Title: Proteome of human HEK293 cells lacking the mitoribosomal small-subunit protein mS27 (MRPS27) compared with wild type (1 to 286 of 859)

mS27 (MRPS27) is one of the mitochondria-specific proteins of the small subunit of the mitochondrial ribosome, the ribosome that makes the 13 oxidative phosphorylation subunits encoded by mitochondrial DNA. It lies near the interface between the two ribosomal subunits. HEK293 cells lacking mS27 were made by CRISPR/Cas9 and grown from a single cell. Whole-cell lysates of the knockout and of wild-type cells were compared by label-free proteomics.

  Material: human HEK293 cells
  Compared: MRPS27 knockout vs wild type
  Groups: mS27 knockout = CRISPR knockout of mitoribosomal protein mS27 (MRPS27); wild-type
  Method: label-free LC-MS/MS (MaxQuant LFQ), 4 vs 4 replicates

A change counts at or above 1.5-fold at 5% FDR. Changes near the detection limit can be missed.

Of 3552 proteins tested, 391 were higher and 468 lower in “mS27 knockout” than in “wild-type”.

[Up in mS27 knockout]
gene,name,factor,same direction in,q
PCK2,"Phosphoenolpyruvate carboxykinase [GTP], mitochondrial",44x,4/4,0.0004
LRP1,Prolow-density lipoprotein receptor-related protein 1,38x,4/4,6e-05
SMARCA1,SWI/SNF-related matrix-associated actin-dependent regulator of chromatin subfamily A member 1,8.6x,3/3,0.0003
HSPB1,Heat shock protein beta-1,7.8x,4/4,2e-05
H1-0,Histone H1.0,5.8x,4/4,4e-05
MRC2,C-type mannose receptor 2,4.9x,3/3,0.0007
EFNB1,Ephrin-B1,4.8x,3/3,6e-05
PLP2,Proteolipid protein 2,4.8x,3/3,0.002
ARMCX3,Armadillo repeat-containing X-linked protein 3,4.8x,3/3,0.0009
ASS1,Argininosuccinate synthase,4.7x,4/4,0.0007
LGALS1,Galectin-1,4.5x,4/4,0.002
CRIP2,Cysteine-rich protein 2,4.4x,3/3,0.0003
FHL1,Four and a half LIM domains protein 1,4.1x,4/4,1e-05
MECP2,Methyl-CpG-binding protein 2,4.1x,3/3,4e-05
ATP2B4,Plasma membrane calcium-transporting ATPase 4,4x,4/4,0.001
LGALS3,Galectin-3,4x,3/3,0.002
PTGFRN,Prostaglandin F2 receptor negative regulator,4x,4/4,0.001
MYADM,Myeloid-associated differentiation marker,3.9x,3/3,0.0003
SVIL,Supervillin,3.7x,4/4,0.0007
SLC39A10,Zinc transporter ZIP10,3.6x,3/3,0.005
RP2,Protein XRP2,3.6x,3/3,6e-05
MACROH2A2,Core histone macro-H2A.2,3.5x,4/4,3e-05
HIBADH,"3-hydroxyisobutyrate dehydrogenase, mitochondrial",3.4x,3/3,0.001
CD9,CD9 antigen,3.3x,4/4,0.03
EEF1A2,Elongation factor 1-alpha 2,3.3x,4/4,4e-05
ANXA1,Annexin A1,3.3x,4/4,0.002
ATP11C,Phospholipid-transporting ATPase IG,3.3x,3/3,0.005
TPP1,Tripeptidyl-peptidase 1,3.2x,4/4,0.002
PRAF2,PRA1 family protein 2,3.2x,4/4,3e-05
TMEM14C,Transmembrane protein 14C,3.2x,3/3,0.008
ACAD11,Acyl-CoA dehydrogenase family member 11,3.1x,3/3,0.005
MBD1,Methyl-CpG-binding domain protein 1,3.1x,2/2,0.04
B3GAT3,Galactosylgalactosylxylosylprotein 3-beta-glucuronosyltransferase 3,3.1x,3/3,0.002
SCML2,Sex comb on midleg-like protein 2,3.1x,3/3,0.0001
HMGN4,High mobility group nucleosome-binding domain-containing protein 4,3.1x,4/4,0.001
XPC,DNA repair protein complementing XP-C cells,3x,4/4,0.0004
GAR1,H/ACA ribonucleoprotein complex subunit 1,3x,4/4,0.002
CHCHD2/CHCHD2P9,Coiled-coil-helix-coiled-coil-helix domain-containing protein 2,3x,4/4,0.0009
S100A11,Protein S100-A11,3x,3/3,0.001
HMGN1,Non-histone chromosomal protein HMG-14,2.9x,3/3,0.04
ERLIN1,Erlin-1,2.9x,4/4,6e-05
SUN2,SUN domain-containing protein 2,2.9x,4/4,0.0003
SERPINH1,Serpin H1,2.9x,4/4,0.007
TSPO,Translocator protein,2.9x,4/4,0.009
ANXA4,Annexin A4,2.9x,4/4,0.0003
MAP7D2,MAP7 domain-containing protein 2,2.9x,3/3,0.001
VIM,Vimentin,2.8x,4/4,0.0005
CCNY,Cyclin-Y,2.8x,3/3,0.002
LAMP2,Lysosome-associated membrane glycoprotein 2,2.8x,3/3,0.004
IDH2,"Isocitrate dehydrogenase [NADP], mitochondrial",2.8x,4/4,6e-05
PTMS,Parathymosin,2.8x,4/4,0.01
MBOAT7,Membrane-bound acylglycerophosphatidylinositol O-acyltransferase MBOAT7,2.8x,4/4,0.0003
ACAA2,"3-ketoacyl-CoA thiolase, mitochondrial",2.7x,4/4,0.002
DIAPH2,Protein diaphanous homolog 2,2.7x,3/3,0.0007
TMED1,Transmembrane emp24 domain-containing protein 1,2.7x,2/2,0.001
CELF2,CUGBP Elav-like family member 2,2.7x,3/3,0.0003
COMT,Catechol O-methyltransferase,2.7x,4/4,0.0003
FDXR,"NADPH:adrenodoxin oxidoreductase, mitochondrial",2.7x,4/4,0.0007
APMAP,Adipocyte plasma membrane-associated protein,2.7x,4/4,0.001
PDCD4,Programmed cell death protein 4,2.7x,4/4,0.0005
TMOD1,Tropomodulin-1,2.7x,2/2,0.0003
HNRNPH2,Heterogeneous nuclear ribonucleoprotein H2,2.6x,4/4,6e-05
CD44,CD44 antigen,2.6x,4/4,0.0002
ACADSB,"Short/branched chain specific acyl-CoA dehydrogenase, mitochondrial",2.6x,4/4,0.005
MACROD1,ADP-ribose glycohydrolase MACROD1,2.6x,4/4,4e-05
ABHD14B,Putative protein-lysine deacylase ABHD14B,2.6x,3/3,0.0006
GAA,Lysosomal alpha-glucosidase,2.6x,3/3,0.002
CD109,CD109 antigen,2.5x,3/3,0.03
CISD1,CDGSH iron-sulfur domain-containing protein 1,2.5x,4/4,0.005
MAP2,Microtubule-associated protein 2,2.5x,4/4,0.01
CPT1A,"Carnitine O-palmitoyltransferase 1, liver isoform",2.5x,4/4,0.009
MGST3,"Glutathione S-transferase 3, mitochondrial",2.5x,3/3,0.0002
GDI1,Rab GDP dissociation inhibitor alpha,2.5x,4/4,0.0002
NUSAP1,Nucleolar and spindle-associated protein 1,2.5x,3/3,0.0007
ACOT9,"Acyl-coenzyme A thioesterase 9, mitochondrial",2.5x,4/4,0.0002
MCAM,Cell surface glycoprotein MUC18,2.5x,4/4,0.0005
GPC4,Glypican-4,2.4x,3/3,0.0007
VAMP7,Vesicle-associated membrane protein 7,2.4x,3/3,0.02
SH3BGRL,Adapter SH3BGRL,2.4x,4/4,0.0004
ENPP4,Bis(5'-adenosyl)-triphosphatase ENPP4,2.4x,3/3,0.0008
CRABP2,Cellular retinoic acid-binding protein 2,2.4x,3/3,0.005
MPP7,MAGUK p55 subfamily member 7,2.4x,3/3,0.007
NEFL,Neurofilament light polypeptide,2.4x,4/4,0.0002
EMD,Emerin,2.4x,4/4,9e-05
ANK3,Ankyrin-3,2.4x,4/4,0.007
ERGIC1,Endoplasmic reticulum-Golgi intermediate compartment protein 1,2.4x,3/3,0.0001
SLC39A7,Zinc transporter SLC39A7,2.4x,3/3,0.04
PAXX,Protein PAXX,2.4x,4/4,0.02
TMEM109,Voltage-gated monoatomic cation channel TMEM109,2.3x,4/4,0.03
PYCR2,Pyrroline-5-carboxylate reductase 2,2.3x,4/4,0.0003
MORC2,ATPase MORC2,2.3x,3/3,0.0004
LMNA,Prelamin-A/C,2.3x,4/4,0.01
MGMT,Methylated-DNA--protein-cysteine methyltransferase,2.3x,4/4,0.008
OGA,Protein O-GlcNAcase,2.3x,3/3,0.0004
ASPH,Aspartyl/asparaginyl beta-hydroxylase,2.3x,4/4,0.0001
CAVIN1,Caveolae-associated protein 1,2.3x,4/4,0.003
H1-10,Histone H1.10,2.3x,4/4,0.002
ECH1,"Delta(3,5)-Delta(2,4)-dienoyl-CoA isomerase, mitochondrial",2.3x,4/4,0.0007
ZNF280C,Zinc finger protein 280C,2.3x,4/4,0.0007
ABLIM1,Actin-binding LIM protein 1,2.3x,4/4,0.004
RTN1,Reticulon-1,2.3x,3/3,0.0003
VAMP3,Vesicle-associated membrane protein 3,2.3x,4/4,0.01
CENPV,Centromere protein V,2.3x,4/4,0.009
CTSC,Dipeptidyl peptidase 1,2.2x,4/4,0.004
SULT1A1/SULT1A2,Sulfotransferase 1A1,2.2x,3/3,0.0004
GSN,Gelsolin,2.2x,3/3,0.0009
DDB2,DNA damage-binding protein 2,2.2x,3/3,0.004
JUN,Transcription factor Jun,2.2x,3/3,0.004
AIFM1,"Apoptosis-inducing factor 1, mitochondrial",2.2x,4/4,0.0003

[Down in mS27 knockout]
gene name,description,factor,same direction in,q
MCCC2,"Methylcrotonoyl-CoA carboxylase beta chain, mitochondrial",41x,3/3,6e-05
NDUFS1,"NADH-ubiquinone oxidoreductase 75 kDa subunit, mitochondrial",24x,4/4,0.0001
HMGCS1,"Hydroxymethylglutaryl-CoA synthase, cytoplasmic",17x,4/4,1e-05
UQCRFS1/UQCRFS1P1,"Cytochrome b-c1 complex subunit Rieske, mitochondrial",9.2x,3/3,1e-05
COX6B1,Cytochrome c oxidase subunit 6B1,7.9x,2/2,0.005
CLUH,Clustered mitochondria protein homolog,5.8x,3/3,0.0007
KPNA2,Importin subunit alpha-1,5x,4/4,1e-05
CSDE1,Cold shock domain-containing protein E1,4.9x,4/4,0.0001
DSP,Desmoplakin,4.6x,4/4,5e-05
AAMP,Angio-associated migratory cell protein,4.5x,3/3,0.0001
NDUFV1,"NADH dehydrogenase [ubiquinone] flavoprotein 1, mitochondrial",4.4x,3/3,0.0002
SDHB,"Succinate dehydrogenase [ubiquinone] iron-sulfur subunit, mitochondrial",4.3x,4/4,0.002
UQCRC2,"Cytochrome b-c1 complex subunit 2, mitochondrial",4.1x,3/3,0.0002
FASN,Fatty acid synthase,4.1x,4/4,0.0003
ARL2,ADP-ribosylation factor-like protein 2,4.1x,3/3,5e-05
PPID,Peptidyl-prolyl cis-trans isomerase D,4.1x,4/4,3e-05
CDC123,Translation initiation factor eIF2 assembly protein,4x,2/2,0.0007
NDUFS8,"NADH dehydrogenase [ubiquinone] iron-sulfur protein 8, mitochondrial",3.9x,3/3,0.001
NAF1,H/ACA ribonucleoprotein complex non-core subunit NAF1,3.9x,3/3,0.002
NDUFA13,NADH dehydrogenase [ubiquinone] 1 alpha subcomplex subunit 13,3.7x,3/3,0.01
UCK2,Uridine-cytidine kinase 2,3.7x,3/3,0.0003
NRDC,Nardilysin,3.6x,3/3,3e-05
LTV1,Protein LTV1 homolog,3.6x,4/4,0.0002
KCTD12,BTB/POZ domain-containing protein KCTD12,3.6x,4/4,0.0003
NDUFB10,NADH dehydrogenase [ubiquinone] 1 beta subcomplex subunit 10,3.6x,3/3,3e-05
UBE2S,Ubiquitin-conjugating enzyme E2 S,3.5x,3/3,0.0004
TELO2,Telomere length regulation protein TEL2 homolog,3.5x,4/4,0.0003
LARP4,La-related protein 4,3.5x,3/3,0.0002
DNAJA1,DnaJ homolog subfamily A member 1,3.4x,4/4,0.002
IDI1,Isopentenyl-diphosphate Delta-isomerase 1,3.4x,3/3,0.001
GABARAPL2,Gamma-aminobutyric acid receptor-associated protein-like 2,3.3x,3/3,8e-05
TXNDC9,Thioredoxin domain-containing protein 9,3.3x,3/3,0.0003
PPP2R1B,Serine/threonine-protein phosphatase 2A 65 kDa regulatory subunit A beta isoform,3.2x,2/2,0.002
NDUFS2,"NADH dehydrogenase [ubiquinone] iron-sulfur protein 2, mitochondrial",3.2x,3/3,0.0001
TCAF1,TRPM8 channel-associated factor 1,3.1x,2/2,0.01
PLK1,Serine/threonine-protein kinase PLK1,3.1x,3/3,0.003
NDUFS3,"NADH dehydrogenase [ubiquinone] iron-sulfur protein 3, mitochondrial",3.1x,3/3,0.0004
ABCE1,ATP-binding cassette sub-family E member 1,3x,4/4,0.03
NDUFA9,"NADH dehydrogenase [ubiquinone] 1 alpha subcomplex subunit 9, mitochondrial",3x,4/4,0.001
NDUFS7,"NADH dehydrogenase [ubiquinone] iron-sulfur protein 7, mitochondrial",3x,3/3,0.002
ARMC6,Armadillo repeat-containing protein 6,3x,3/3,0.0003
NAA15,"N-alpha-acetyltransferase 15, NatA auxiliary subunit",3x,4/4,0.009
CAPRIN1,Caprin-1,3x,4/4,0.0006
MRPS34,Small ribosomal subunit protein mS34,3x,3/3,0.0001
IRF2BP1,Interferon regulatory factor 2-binding protein 1,3x,3/3,0.0001
CDK4,Cyclin-dependent kinase 4,3x,4/4,6e-05
SUCLA2,"Succinate--CoA ligase [ADP-forming] subunit beta, mitochondrial",2.9x,3/3,6e-05
NOSIP,Nitric oxide synthase-interacting protein,2.9x,4/4,0.005
TXLNA,Alpha-taxilin,2.9x,4/4,0.002
NUDC,Nuclear migration protein nudC,2.8x,4/4,0.0007
UAP1,UDP-N-acetylhexosamine pyrophosphorylase,2.8x,3/3,0.0001
METAP2,Methionine aminopeptidase 2,2.8x,3/3,0.0002
UBE2O,(E3-independent) E2 ubiquitin-conjugating enzyme,2.8x,4/4,0.0004
TPT1,Translationally-controlled tumor protein,2.8x,4/4,0.05
G3BP2,Ras GTPase-activating protein-binding protein 2,2.7x,4/4,5e-05
SLIT2,Slit homolog 2 protein,2.7x,3/3,0.0002
CHORDC1,Cysteine and histidine-rich domain-containing protein 1,2.7x,4/4,0.008
NCDN,Neurochondrin,2.7x,2/2,0.01
SRM,Spermidine synthase,2.7x,4/4,0.002
RTF2,Replication termination factor 2,2.7x,3/3,0.0001
EIF3F,Eukaryotic translation initiation factor 3 subunit F,2.7x,4/4,0.003
DHCR24,Delta(24)-sterol reductase,2.7x,3/3,0.005
KCTD5,BTB/POZ domain-containing protein KCTD5,2.6x,3/3,0.0003
PFKM,"ATP-dependent 6-phosphofructokinase, muscle type",2.6x,3/3,0.0004
FAIM,Fas apoptotic inhibitory molecule 1,2.6x,2/2,0.003
UQCRC1,"Cytochrome b-c1 complex subunit 1, mitochondrial",2.6x,4/4,0.002
RABGGTB,Geranylgeranyl transferase type-2 subunit beta,2.6x,2/2,0.005
CLPX,"ATP-dependent clpX-like chaperone, mitochondrial",2.6x,4/4,0.0001
ACAT2,"Acetyl-CoA acetyltransferase, cytosolic",2.6x,4/4,0.0007
HSPA1B/HSPA1A,Heat shock 70 kDa protein 1B,2.6x,4/4,0.002
NUDT16,U8 snoRNA-decapping enzyme,2.6x,3/3,0.0003
NACA,Nascent polypeptide-associated complex subunit alpha,2.6x,4/4,0.0002
DNAJC7,DnaJ homolog subfamily C member 7,2.6x,3/3,0.0002
IPO7,Importin-7,2.6x,4/4,0.02
NDUFAF2,NADH dehydrogenase [ubiquinone] 1 alpha subcomplex assembly factor 2,2.6x,4/4,0.0003
NAP1L1,Nucleosome assembly protein 1-like 1,2.6x,4/4,0.0003
MRPS22,Small ribosomal subunit protein mS22,2.6x,4/4,0.003
TXNDC15,Thioredoxin domain-containing protein 15,2.5x,2/2,0.0007
CLNS1A,Methylosome subunit pICln,2.5x,3/3,0.0004
PDCD2,Programmed cell death protein 2,2.5x,2/2,0.005
TFRC,Transferrin receptor protein 1,2.5x,4/4,0.0003
AK6,Adenylate kinase isoenzyme 6,2.5x,3/3,0.0002
MRPS18B,Small ribosomal subunit protein mS40,2.5x,3/3,0.0007
NAA10,N-alpha-acetyltransferase 10,2.5x,4/4,0.002
DDX49,Probable ATP-dependent RNA helicase DDX49,2.5x,3/3,0.008
MORF4L1,Mortality factor 4-like protein 1,2.5x,3/3,0.03
PTBP2,Polypyrimidine tract-binding protein 2,2.5x,2/2,0.003
PRMT3,Protein arginine N-methyltransferase 3,2.5x,3/3,0.0003
MAD2L1,Mitotic spindle assembly checkpoint protein MAD2A,2.4x,3/3,0.002
NDUFA5,NADH dehydrogenase [ubiquinone] 1 alpha subcomplex subunit 5,2.4x,3/3,0.0002
SMARCAD1,SWI/SNF-related matrix-associated actin-dependent regulator of chromatin subfamily A containing DEAD/H box 1,2.4x,3/3,0.0002
BOLA2,BolA-like protein 2,2.4x,4/4,0.03
CDKN2A,Cyclin-dependent kinase inhibitor 2A,2.4x,3/3,0.0004
IPO11,Importin-11,2.4x,3/3,0.01
BTF3,Transcription factor BTF3,2.4x,4/4,0.001
UNC45A,Protein unc-45 homolog A,2.4x,3/3,0.0003
NCAPD2,Condensin complex subunit 1,2.4x,4/4,0.004
MICOS13,MICOS complex subunit MIC13,2.4x,3/3,0.01
RWDD1,RWD domain-containing protein 1,2.4x,2/2,0.01
ANKRD17,Ankyrin repeat domain-containing protein 17,2.4x,3/3,0.0003
ABCF2,ATP-binding cassette sub-family F member 2,2.4x,4/4,0.0006
UMPS,Uridine 5'-monophosphate synthase,2.4x,4/4,0.009
ATXN10,Ataxin-10,2.4x,3/3,0.0003
LRRC41,Leucine-rich repeat-containing protein 41,2.3x,3/3,0.0003
MRPS25,Small ribosomal subunit protein mS25,2.3x,3/3,0.0002
EIF4A1,Eukaryotic initiation factor 4A-I,2.3x,4/4,0.0006
UBE2G2,Ubiquitin-conjugating enzyme E2 G2,2.3x,3/3,0.0003
ARL1,ADP-ribosylation factor-like protein 1,2.3x,3/3,0.03
IPO4,Importin-4,2.3x,3/3,0.0003
PRRC2C,Protein PRRC2C,2.3x,4/4,0.0006

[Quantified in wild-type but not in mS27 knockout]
gene name,protein name,replicates detected
NYNRIN,Protein NYNRIN,4/4
MT-CO2,Cytochrome c oxidase subunit 2,4/4
MEX3D/MEX3A/MEX3B/…,RNA-binding protein MEX3D,4/4
MRPS27,Small ribosomal subunit protein mS27,4/4
COX7A2,"Cytochrome c oxidase subunit 7A2, mitochondrial",4/4
COX5B,"Cytochrome c oxidase subunit 5B, mitochondrial",4/4
SCD,Stearoyl-CoA desaturase,4/4
UBL5,Ubiquitin-like protein 5,4/4
UQCRQ,Cytochrome b-c1 complex subunit 8,4/4
NDUFA4,Cytochrome c oxidase subunit NDUFA4,4/4
NDUFB9,NADH dehydrogenase [ubiquinone] 1 beta subcomplex subunit 9,4/4
COX6C,Cytochrome c oxidase subunit 6C,4/4
NDUFA12,NADH dehydrogenase [ubiquinone] 1 alpha subcomplex subunit 12,4/4
MLF2,Myeloid leukemia factor 2,4/4
ECD,Protein ecdysoneless homolog,4/4
KGD4,Alpha-ketoglutarate dehydrogenase component 4,4/4
NCOR1,Nuclear receptor corepressor 1,4/4
NDUFA7,NADH dehydrogenase [ubiquinone] 1 alpha subcomplex subunit 7,4/4
NOA1,Nitric oxide-associated protein 1,4/4
MRPS12,Small ribosomal subunit protein uS12m,4/4
TTC4,Tetratricopeptide repeat protein 4,4/4
MRPS5,Small ribosomal subunit protein uS5m,4/4
UBE2T,Ubiquitin-conjugating enzyme E2 T,4/4
SNX17,Sorting nexin-17,4/4
PARVA,Alpha-parvin,4/4
NDUFB3,NADH dehydrogenase [ubiquinone] 1 beta subcomplex subunit 3,4/4
HYPK,Huntingtin-interacting protein K,4/4
GPATCH4,G patch domain-containing protein 4,4/4
MRPS14,Small ribosomal subunit protein uS14m,4/4
GNL3L,Guanine nucleotide-binding protein-like 3-like protein,4/4
MED20,Mediator of RNA polymerase II transcription subunit 20,4/4
NDUFS5,NADH dehydrogenase [ubiquinone] iron-sulfur protein 5,4/4
NDUFB5,"NADH dehydrogenase [ubiquinone] 1 beta subcomplex subunit 5, mitochondrial",4/4
MKLN1,Muskelin,4/4
MRFAP1/MRFAP1L1,MORF4 family-associated protein 1,4/4
COX7A2L,"Cytochrome c oxidase subunit 7A2-like, mitochondrial",4/4
PCLAF,PCNA-associated factor,4/4
FDFT1,Squalene synthase,4/4
NUDT1,Oxidized purine nucleoside triphosphate hydrolase,4/4
FADS2,Acyl-CoA 6-desaturase,4/4
NDUFB6,NADH dehydrogenase [ubiquinone] 1 beta subcomplex subunit 6,4/4
BID,BH3-interacting domain death agonist,4/4
GOSR2,Golgi SNAP receptor complex member 2,4/4
IVNS1ABP,Influenza virus NS1A-binding protein,4/4
FAR1,Fatty acyl-CoA reductase 1,4/4
KIF20A,Kinesin-like protein KIF20A,4/4
EDRF1,Erythroid differentiation-related factor 1,4/4
CUSTOS,Protein CUSTOS,4/4
SNF8,Vacuolar-sorting protein SNF8,4/4
MRPS11,Small ribosomal subunit protein uS11m,4/4
DCTD,Deoxycytidylate deaminase,4/4
ARHGEF18,Rho guanine nucleotide exchange factor 18,4/4
NOPCHAP1,NOP protein chaperone 1,4/4
AURKA,Aurora kinase A,4/4
TSPYL1,Testis-specific Y-encoded-like protein 1,4/4
VPS51,Vacuolar protein sorting-associated protein 51 homolog,4/4
RANBP6,Ran-binding protein 6,4/4
ARMC8,Armadillo repeat-containing protein 8,4/4
TP53BP2,Apoptosis-stimulating of p53 protein 2,4/4
MTFP1,Mitochondrial fission process protein 1,4/4
DDX51,ATP-dependent RNA helicase DDX51,4/4
METTL2B,tRNA N(3)-cytidine methyltransferase METTL2B,4/4
AMFR,E3 ubiquitin-protein ligase AMFR,4/4
CDK5RAP1,Mitochondrial tRNA methylthiotransferase CDK5RAP1,4/4
UBR2,E3 ubiquitin-protein ligase UBR2,4/4
EYA3,Protein phosphatase EYA3,4/4
ZFAND5,AN1-type zinc finger protein 5,4/4

Mitochondrially encoded cytochrome c oxidase subunit 2 (MT-CO2) and several nuclear-encoded complex IV and complex III subunits were not detected in the knockout. Subunits of complexes I and III also fell sharply, which fits a loss of mitochondrial translation followed by breakdown of unassembled respiratory complexes; the complex II subunit SDHB, which has no mitochondrially encoded partners, fell as well. The strongly raised PCK2, ASS1 and PSPH are known integrated stress response targets induced by mitochondrial dysfunction, but the knockout is a single clone, so some changes, such as those in galectins and surface proteins, may reflect clonal differences.